Title: Aedes aegypti Heat shock protein 83 (5573731) [Q17PR3]

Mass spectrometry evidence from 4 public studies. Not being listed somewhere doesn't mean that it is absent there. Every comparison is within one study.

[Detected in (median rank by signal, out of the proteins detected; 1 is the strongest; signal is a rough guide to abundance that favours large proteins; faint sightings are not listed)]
  adult female | #180 of 450 (1 study)
  larva | #300 of 860 (1 study)
  midgut | #560 of 2900 (1 study)
  testis (Aedes aegypti with Wolbachia pipientis) | #540 of 2400 (1 study)
  embryo (Aedes aegypti with Wolbachia pipientis) | #560 of 1000 (1 study)
  Aag-2 cells (Aedes aegypti with Chikungunya virus) | #700 of 1300 (1 study)
  Aag-2 cells | #790 of 1400 (1 study)